## Mycolicibacterium smegmatis MSMEG_0638, Conserved hypothetical proline and threonine rich protein

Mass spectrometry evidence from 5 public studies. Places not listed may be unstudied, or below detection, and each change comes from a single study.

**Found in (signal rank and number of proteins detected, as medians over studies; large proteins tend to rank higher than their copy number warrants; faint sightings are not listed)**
- cultured cells  rank 2100 of 3600 (5 studies, 1100 to 2500)

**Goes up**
- ΔaltRP deletion vs ΔaltRP complemented with the altRP operon, zinc-limited [cell lysates of Mycolicibacterium smegmatis mc2155 cultured in Sauton's medium without zinc supplementation]: 2.3-fold (n=5)
- ΔaltRP deletion vs ΔaltRP complemented with the altRP operon, zinc-limited [ribosomes purified by sucrose cushion from Mycolicibacterium smegmatis mc2155 cultured in Sauton's medium without zinc supplementation]: 2.3-fold (n=5)